== Drosophila melanogaster CG9391, CG9391, isoform A ==

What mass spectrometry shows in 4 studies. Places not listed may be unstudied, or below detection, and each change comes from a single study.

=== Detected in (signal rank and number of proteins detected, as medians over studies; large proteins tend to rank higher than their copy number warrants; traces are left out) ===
* S2R+ cells | #560 of 4200 (1 study)
* whole body | #740 of 3100 (1 study)
* male accessory gland | #890 of 1500 (1 study)

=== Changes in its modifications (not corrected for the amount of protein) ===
* K159 SUMOylation (diGly remnant on lysine) (Q7KTW5): 6xHis-SUMO-TR pull-down vs wild-type control pull-down [ovaries of adult Drosophila melanogaster, Ni-affinity purified and K-GG enriched]: quantified only in His-SUMO (n=3)